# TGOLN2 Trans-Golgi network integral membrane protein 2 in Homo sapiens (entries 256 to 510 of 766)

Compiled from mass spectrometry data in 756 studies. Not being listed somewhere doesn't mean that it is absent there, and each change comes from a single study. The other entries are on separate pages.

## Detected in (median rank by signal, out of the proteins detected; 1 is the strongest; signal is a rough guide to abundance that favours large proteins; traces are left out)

- breast | rank 2800 of 6600 (2 studies, 2600 to 3000)
- HaCaT cells | rank 3100 of 8400 (3 studies, 2200 to 4100)
- prostate | rank 2300 of 4700 (2 studies, 1500 to 3200)
- OCI-AML5 cells | rank 2600 of 5900 (1 study)
- neurons | rank 2600 of 5800 (1 study)
- HK-2 cells (Homo sapiens with Severe acute respiratory syndrome coronavirus 2) | rank 2300 of 4300 (1 study)
- RC-K8 cells | rank 3000 of 7800 (1 study)
- H1792 cells | rank 1900 of 2900 (1 study)
- BJ-5ta cells | rank 2800 of 6400 (1 study)
- RPTEC/TERT1 cells | rank 2200 of 4000 (1 study)
- SUM159PT cells | rank 2800 of 6400 (3 studies, 1300 to 4200)
- HT-1080 cells | rank 2800 of 6600 (4 studies, 1200 to 3500)
- skin fibroblasts | rank 2200 of 4100 (7 studies, 1000 to 4200)
- pancreatic duct-like organoids | rank 2500 of 5200 (2 studies, 2400 to 2500)
- UPMM2 cells | rank 1900 of 3000 (1 study)
- glioblastoma primary cells | rank 2000 of 3200 (1 study)
- monocytes | rank 2000 of 3400 (2 studies, 1800 to 2300)
- U-87 MG cells | rank 3100 of 7900 (2 studies, 3000 to 3100)
- HPAF-II cells | rank 1800 of 2700 (3 studies, 1300 to 2500)
- soleus muscle | rank 2600 of 5800 (1 study)
- jejunal enterocytes | rank 2700 of 6200 (1 study)
- prostate cancer cells | rank 3200 of 8400 (2 studies, 1700 to 4800)
- SEM cells | rank 3200 of 8100 (1 study)
- T47D cells | rank 2800 of 6400 (2 studies, 2200 to 3500)
- skeletal muscle | rank 2500 of 5100 (1 study)
- bone marrow stromal stem cells | rank 2200 of 3700 (1 study)
- coronary artery endothelial cells | rank 2000 of 3100 (1 study)
- synovial fibroblasts | rank 2300 of 4100 (2 studies, 640 to 3900)
- HEK293T cells | rank 3200 of 7900 (6 studies, 1700 to 6100)
- OMM2.3 cells | rank 2000 of 3300 (1 study)
- leukemic stem/progenitor cells | rank 3200 of 7800 (1 study)
- U937 cells | rank 2800 of 6100 (4 studies, 2300 to 3700)
- muscle-tendon tissue | rank 2000 of 3000 (1 study)
- NCI-H1975 cells | rank 3200 of 7900 (1 study)
- hepatocyte-like cells | rank 2100 of 3300 (1 study)
- thyroid gland | rank 2300 of 4000 (1 study)
- BT40 cells | rank 2400 of 4600 (1 study)
- myotubes | rank 2200 of 3700 (2 studies, 1700 to 2700)
- TT cells | rank 3200 of 8100 (1 study)
- urothelial tumor cells | rank 2200 of 3700 (1 study)
- MUTZ-3 cells | rank 2300 of 4200 (1 study)
- HMy2.C1R cells | rank 3200 of 7700 (1 study)
- MOLM-13 cells | rank 3200 of 7600 (2 studies, 2900 to 3400)
- SCC13 cells | rank 2400 of 4400 (1 study)
- SW620 cells | rank 3000 of 6800 (3 studies, 2100 to 4000)
- trophoblast stem cells | rank 2600 of 5200 (2 studies, 2500 to 2800)
- T cells | rank 2600 of 5100 (3 studies, 2100 to 3400)
- SK-MEL-2 cells | rank 3000 of 6600 (1 study)
- lung microvascular endothelial cells | rank 2500 of 4600 (1 study)
- UPMM3 cells | rank 2100 of 3200 (1 study)
- iPSC-derived macrophages | rank 2900 of 6400 (2 studies, 2300 to 3600)
- UM-UC-3 cells | rank 2700 of 5200 (1 study)
- cancer cell lines | rank 3100 of 6900 (2 studies, 3000 to 3200)
- OCI cells | rank 2000 of 2900 (1 study)
- astrocytes (Homo sapiens with Severe acute respiratory syndrome coronavirus 2) | rank 2800 of 5600 (1 study)
- colorectal adenoma | rank 2700 of 5200 (2 studies)
- SD-1 cells | rank 2800 of 5700 (1 study)
- DKFZ-BT40 cells | rank 2800 of 5600 (1 study)
- KGN cells | rank 2500 of 4600 (2 studies, 2300 to 2700)
- KG-1 cells | rank 2900 of 6000 (1 study)
- SW1463 cells | rank 3500 of 8600 (1 study)
- H4 neuroglioma cells | rank 2200 of 3500 (1 study)
- MelJuSo cells | rank 2700 of 5000 (2 studies, 1700 to 3600)
- astrocytes (Homo sapiens with Human immunodeficiency virus 1 with Severe acute respiratory syndrome coronavirus 2) | rank 2800 of 5600 (1 study)
- dermal lymphatic endothelial cells | rank 2600 of 4600 (1 study)
- SK-N-SH cells (Homo sapiens with Japanese encephalitis virus) | rank 2100 of 3200 (1 study)
- esophagus | rank 2900 of 5900 (2 studies, 2000 to 3800)
- brain microvascular endothelial cells | rank 2800 of 5300 (3 studies, 1600 to 3400)
- exocrine pancreas | rank 2900 of 5800 (2 studies, 1300 to 4500)
- fibroblasts (Homo sapiens with human cytomegalovirus) | rank 3100 of 6600 (1 study)
- astrocytes | rank 2800 of 5600 (1 study)
- SH-SY5Y cells | rank 3400 of 8000 (10 studies, middle half 2900 to 4000)
- U2OS cells | rank 3100 of 6700 (9 studies, middle half 2000 to 3800)
- SQ20B cells | rank 2200 of 3200 (1 study)
- NCI-H1650 cells | rank 2200 of 3300 (1 study)
- HCT116 cells | rank 3100 of 6700 (13 studies, middle half 2300 to 4000)
- EOL-1 cells | rank 2900 of 5900 (1 study)
- head and neck squamous cell carcinoma tumor | rank 3700 of 9200 (1 study)
- RS4;11 cells | rank 2900 of 5800 (1 study)
- Capan-2 cells | rank 2700 of 4900 (1 study)
- Huh7 xenograft tumor (Homo sapiens with Mus musculus) | rank 2600 of 4400 (1 study)
- placental villi | rank 2200 of 3200 (1 study)
- PC-3 cells | rank 3200 of 6900 (7 studies, 1300 to 5900)
- A673 cells | rank 3000 of 5900 (2 studies, 2400 to 3600)
- SKOV3-IP1 cells | rank 3100 of 6300 (1 study)
- EBC-1 cells | rank 2800 of 5000 (2 studies, 1300 to 4200)
- bone marrow mesenchymal stromal cells | rank 3000 of 5800 (1 study)
- placental villi (Homo sapiens with Zika virus) | rank 2200 of 3200 (1 study)
- SiHa cells (Homo sapiens with Human papillomavirus type 16) | rank 2500 of 3900 (1 study)
- 451Lu cells | rank 2500 of 4000 (1 study)
- OMM2.5 cells | rank 2300 of 3400 (1 study)
- monocyte-derived macrophages | rank 3000 of 5800 (4 studies, 910 to 3900)
- KM12 cells | rank 2900 of 5500 (2 studies, 2200 to 3700)
- OE33 cells | rank 2700 of 4600 (2 studies, 2300 to 3000)
- SCC61 cells | rank 2300 of 3300 (1 study)
- CuFi-5 cells | rank 2400 of 3700 (1 study)
- transplanted colon organoids | rank 2700 of 4700 (1 study)
- ovarian carcinoma | rank 2700 of 4400 (1 study)
- bronchial epithelial cells | rank 2700 of 4600 (2 studies, 1800 to 3700)
- JHOC-5 cells | rank 3300 of 6900 (2 studies, 3100 to 3600)
- HEK293 cells | rank 3600 of 8100 (9 studies, middle half 2900 to 4600)
- pancreatic cancer cell lines | rank 2400 of 3500 (1 study)
- pancreas | rank 3200 of 6200 (3 studies, 2500 to 3400)
- SK-HEP-1 cells | rank 2400 of 3600 (1 study)
- KG-1a cells | rank 3100 of 6000 (1 study)
- HFF-1 cells (Homo sapiens with Human betaherpesvirus 5) | rank 2900 of 5100 (1 study)
- CaOV3 cells | rank 2900 of 5000 (1 study)
- SW480 and SW620 cells | rank 2500 of 3700 (1 study)
- double-positive cells | rank 3100 of 5800 (1 study)
- intestinal organoid monolayers (Homo sapiens with microbial community) | rank 3300 of 6300 (1 study)
- iPSC-derived cardiac cells | rank 3400 of 6800 (1 study)
- sperm | rank 3400 of 6800 (2 studies)
- left ventricle | rank 3400 of 6700 (2 studies, 2800 to 4000)
- NIH:OVCAR-3 cells | rank 2900 of 4900 (1 study)
- cultured cancer cells | rank 3800 of 8300 (1 study)
- trophectoderm-like cells | rank 3900 of 8600 (1 study)
- TIG-3 cells | rank 3400 of 6700 (1 study)
- meibomian gland carcinoma cells | rank 2600 of 3800 (1 study)
- CD4+ T cells | rank 3700 of 7700 (2 studies, 2700 to 4700)
- cerebellum | rank 2600 of 3700 (1 study)
- iPSC-derived cardiomyocytes | rank 4400 of 11000 (1 study)
- A1847 cells | rank 2800 of 4400 (1 study)
- pericytes (Homo sapiens with Severe acute respiratory syndrome coronavirus 2) | rank 3400 of 6500 (1 study)
- K562 cells | rank 3700 of 7500 (6 studies, 2800 to 5200)
- HaCaT cells (Homo sapiens with Human alphaherpesvirus 1) | rank 3300 of 5800 (1 study)
- U1 cells (Homo sapiens with Human immunodeficiency virus 1) | rank 3400 of 6400 (1 study)
- urothelial tumoroids | rank 2600 of 3800 (1 study)
- OV81.2 cells | rank 3600 of 7200 (1 study)
- pericytes (Homo sapiens with Human immunodeficiency virus 1 with Severe acute respiratory syndrome coronavirus 2) | rank 3500 of 6500 (1 study)
- MM.1S cells | rank 3300 of 5900 (5 studies, 2300 to 4300)
- DLD-1 cells | rank 4200 of 9300 (2 studies, 4000 to 4300)
- patient-derived glioblastoma cells | rank 2800 of 4100 (1 study)
- THP-1 cells (Homo sapiens with Semliki Forest virus) | rank 3000 of 4900 (1 study)
- nasal epithelium ALI culture | rank 2800 of 4300 (1 study)
- 143B cells | rank 2900 of 4500 (1 study)
- adrenal gland | rank 3200 of 5600 (2 studies, 2200 to 4300)
- prefrontal cortex | rank 4000 of 8500 (1 study)
- MDA-MB-468 cells | rank 3600 of 6700 (3 studies, 1600 to 5700)
- peripheral blood leukemia cells | rank 3300 of 5600 (3 studies, 3000 to 3500)
- gastric cancer cell lines | rank 3800 of 7500 (1 study)
- U251 cells | rank 2900 of 4500 (2 studies, 2400 to 3500)
- low-grade serous ovarian carcinoma cell lines | rank 3300 of 5500 (1 study)
- peripheral blood AML blasts | rank 3300 of 5500 (1 study)
- ME-1 cells | rank 3400 of 5800 (1 study)
- A549-hACE2 cells (Homo sapiens with Severe acute respiratory syndrome coronavirus 2) | rank 3600 of 6700 (1 study)
- H1299 cells | rank 3800 of 7500 (2 studies, 2800 to 4900)
- colon cancer cells | rank 3500 of 6100 (1 study)
- OVSAHO cells | rank 3100 of 5000 (1 study)
- HEL cells | rank 3300 of 5500 (1 study)
- telencephalic organoids | rank 3400 of 5900 (1 study)
- Kasumi-1 cells | rank 3500 of 5900 (1 study)
- KM12SM cells | rank 3700 of 6700 (1 study)
- A549-hACE2 cells | rank 3700 of 6700 (1 study)
- articular chondrocytes | rank 3800 of 7200 (1 study)
- OECM-1 cells | rank 3700 of 6700 (1 study)
- enteroids | rank 3600 of 6300 (1 study)
- Jurkat cells | rank 4100 of 8400 (3 studies, 3200 to 4400)
- bone marrow mesenchymal stem cells | rank 3400 of 5500 (2 studies, 1900 to 4800)
- midbrain organoids | rank 3600 of 6300 (1 study)
- colon organoids | rank 3400 of 5400 (2 studies, 2300 to 4400)
- 1321N1 cells | rank 4800 of 11000 (1 study)
- induced neurons | rank 4100 of 8100 (2 studies, 3600 to 4700)
- iPSC-derived midbrain dopaminergic neurons | rank 3800 of 6800 (2 studies, 3000 to 4600)
- HPNE cells | rank 3200 of 4900 (1 study)
- GP2d cells | rank 3600 of 6200 (1 study)
- iPSC-derived astrocytes | rank 3800 of 6800 (3 studies, 1700 to 4100)
- tonsil | rank 3300 of 5000 (1 study)
- SK-MEL-147 cells | rank 4100 of 8000 (1 study)
- cerebral organoids | rank 4000 of 7300 (2 studies, 3600 to 4400)
- T-REx-293 cells | rank 4400 of 8900 (1 study)
- Mast97 cells | rank 4400 of 8700 (1 study)
- A549 cells (Homo sapiens with Influenza B virus) | rank 3400 of 5300 (1 study)
- urinary bladder | rank 3200 of 4600 (1 study)
- iPSC-derived neurons | rank 4100 of 7400 (2 studies, 3100 to 5000)
- kidney tubulointerstitium | rank 4000 of 6800 (1 study)
- DU145 cells | rank 3800 of 6000 (1 study)
- mobilized peripheral blood CD34+ cells | rank 4400 of 8300 (1 study)
- patient-derived tumoroids | rank 4000 of 6600 (1 study)
- iPSC-derived myoblasts | rank 3700 of 5700 (1 study)
- pericytes | rank 4000 of 6500 (1 study)
- stem cell-derived cerebral organoids | rank 3700 of 5600 (1 study)
- A549 cells (Homo sapiens with Human adenovirus C serotype 5) | rank 3700 of 5600 (1 study)
- skin organoid epidermis | rank 4200 of 7100 (1 study)
- SK-N-BE(2) cells | rank 4100 of 6800 (2 studies, 3700 to 4500)
- MOLT-4 cells | rank 3700 of 5600 (2 studies, 3500 to 4000)
- UT-7 cells | rank 3800 of 5900 (1 study)
- cervical squamous cell carcinoma cells | rank 4000 of 6300 (1 study)
- iPSC-derived microglia | rank 4100 of 6700 (2 studies, 4100 to 4200)
- Huh1 cells | rank 3900 of 5900 (2 studies, 2300 to 5500)
- LM3 cells | rank 3700 of 5300 (1 study)
- lymphoma cell lines | rank 4800 of 9100 (1 study)
- bronchial epithelial cells (Homo sapiens with Severe acute respiratory syndrome-related coronavirus) | rank 3700 of 5400 (1 study)
- neural progenitor cells | rank 4400 of 7300 (3 studies, 3200 to 4500)
- tumor pericytes | rank 3800 of 5600 (1 study)
- intestinal epithelial cell monolayers | rank 3800 of 5500 (1 study)
- NCI-H292 cells | rank 4000 of 6000 (1 study)
- T-ALL cells | rank 4600 of 7500 (1 study)
- osteoblasts | rank 4500 of 7100 (1 study)
- CD8+ CAR-T cells | rank 4300 of 6400 (1 study)
- MCF10A cells | rank 4300 of 6300 (3 studies, 2100 to 4700)
- MAST109 cells | rank 5100 of 8700 (1 study)
- induced pluripotent stem cells | rank 4900 of 7900 (9 studies, middle half 3700 to 5100)
- A2780 cells | rank 5000 of 7600 (2 studies, 4600 to 5400)
- melanoma cells | rank 5100 of 7400 (1 study)
- medulloblastoma | rank 5000 of 7200 (1 study)
- IMR-90 cells | rank 5200 of 7500 (1 study)
- SU.86.86 cells | rank 5400 of 7900 (1 study)
- KCNR cells | rank 5800 of 8700 (1 study)
- iPSC-derived dopaminergic neurons | rank 6000 of 8800 (1 study)
- LS180 cells | rank 7200 of 11000 (1 study)

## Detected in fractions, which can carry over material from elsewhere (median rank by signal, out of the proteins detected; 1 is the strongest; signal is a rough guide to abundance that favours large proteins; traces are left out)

- metastatic melanoma tissue, extracellular vesicles | rank 50 of 6000 (1 study)
- A549 cells, culture medium | rank 120 of 1400 (1 study)
- colorectal cancer cell lines, culture medium | rank 220 of 4100 (1 study)
- cerebrospinal fluid, bead-enriched fraction | rank 120 of 880 (1 study)
- RPE-1 cells, culture medium | rank 89 of 410 (1 study)
- cancer-associated fibroblasts, culture medium | rank 290 of 4100 (1 study)
- PANC-1 cells, cell surface | rank 190 of 1400 (1 study)
- MIA PaCa-2 cells, culture medium | rank 220 of 1900 (2 studies, 31 to 400)
- ARPE-19 cells, late endosomes | rank 260 of 2400 (1 study)
- fibroblasts, organelles | rank 430 of 6700 (1 study)
- fibroblasts, organelles (Homo sapiens with Murine respirovirus) | rank 460 of 6700 (1 study)
- HF-TERT fibroblasts, cell surface (Homo sapiens with human cytomegalovirus) | rank 240 of 1700 (1 study)
- KM12L4a cells, culture medium | rank 310 of 2700 (1 study)
- KU812 cells, RNA-binding proteome | rank 230 of 1400 (1 study)
- plasma cells, cell surface | rank 370 of 3500 (1 study)
- appendix, lysosome-enriched fraction | rank 310 of 2100 (1 study)
- SH-SY5Y cells, cell surface | rank 330 of 2300 (1 study)
- MIA PaCa-2 cells, cell surface | rank 270 of 1300 (1 study)
- lung cancer cell lines, culture medium | rank 480 of 4100 (1 study)
- PANC-1 cells, culture medium | rank 340 of 2000 (2 studies, 21 to 670)
- RKO cells, culture medium | rank 360 of 2200 (1 study)
- blood plasma, depleted of abundant proteins | rank 360 of 2000 (4 studies, 87 to 880)
- HFFF-TERT fibroblasts, cell surface | rank 290 of 1200 (1 study)
- AsPC-1 cells, culture medium | rank 320 of 1300 (1 study)
- aortic valve, extracellular vesicles | rank 260 of 900 (1 study)
- pancreatic stellate cells, culture medium | rank 300 of 1100 (1 study)
- Caco-2 cells, membranes | rank 470 of 2600 (1 study)
- H1703 cells, culture medium | rank 310 of 1100 (1 study)
- SUP-B15 cells, cell surface | rank 480 of 2300 (1 study)
- iPSC-derived astrocytes, culture medium | rank 610 of 3100 (1 study)
- A549 cells, late endosomes (Homo sapiens with Influenza A virus) | rank 990 of 7200 (1 study)
- breast fibroblasts, extracellular vesicles | rank 520 of 1900 (1 study)
- neuroblastoma xenograft, plasma membrane | rank 840 of 4300 (1 study)
- NBL-S cells, plasma membrane | rank 910 of 4800 (1 study)
- ARPE-19 cells, early endosomes | rank 700 of 2600 (1 study)
- BxPC-3 cells, culture medium | rank 740 of 2600 (1 study)
- pancreatic cancer cell lines, culture medium | rank 990 of 4100 (1 study)
- A549 cells, early endosomes (Homo sapiens with Influenza A virus) | rank 1300 of 7400 (1 study)
- nasal epithelial cells, mucus | rank 980 of 4000 (1 study)
- HBEC34-KT cells, culture medium | rank 1100 of 5000 (1 study)
- induced pluripotent stem cells, mitochondria-enriched membranes | rank 940 of 3300 (1 study)
- vascular smooth muscle cells, extracellular vesicles | rank 1100 of 3900 (1 study)
- SH-SY5Y cells, plasma membrane | rank 1200 of 4600 (1 study)
- SW480 cells, culture medium | rank 1300 of 5100 (1 study)
- Huh7 cells, cytoplasm | rank 1600 of 5700 (1 study)